Pseudomonas putida PP_1016 – Sugar ABC transporter, permease protein

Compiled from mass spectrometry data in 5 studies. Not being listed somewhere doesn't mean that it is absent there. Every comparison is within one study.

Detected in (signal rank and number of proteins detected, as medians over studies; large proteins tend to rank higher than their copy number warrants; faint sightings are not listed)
- cultured cells: #690 of 1900 (5 studies, 200 to 820)

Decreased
- Pseudomonas putida KT2440 wild-type cells carrying plasmid pTE518 | 1 g/L isoprenol vs glucose | 1.7-fold (n=2)
- Pseudomonas putida KT2440 carrying an empty vector | 1 g/L isoprenol vs no isoprenol | 1.6-fold (n=4)
- Pseudomonas putida KT2440 isoprenol-producing CRISPRi strains | CRISPRi of PP_0812, PP_0815 vs control strain | 2.7-fold (n=3)
- Pseudomonas putida KT2440 isoprenol-producing CRISPRi strains | CRISPRi of PP_0812, PP_1769 vs control strain | 1.8-fold (n=3)
- Pseudomonas putida KT2440 isoprenol-producing CRISPRi strains | CRISPRi of PP_0813, PP_0815, PP_1317 vs control strain | 1.8-fold (n=3)